Title: Sus scrofa A0A8W4FKS4 (Ig-like domain-containing protein)

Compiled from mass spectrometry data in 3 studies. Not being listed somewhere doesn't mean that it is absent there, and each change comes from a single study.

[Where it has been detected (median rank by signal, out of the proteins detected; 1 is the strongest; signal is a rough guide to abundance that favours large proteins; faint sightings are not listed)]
fermented sausage (Sus scrofa with Lactococcus lactis); no. 170 of 1900 (1 study)
heart; no. 230 of 2400 (1 study)

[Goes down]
skeletal muscle (tibialis cranialis) of 3.5-month-old pigs | Duchenne muscular dystrophy model (DMD exon 52 deletion) vs wild type | 1.7× (n=3)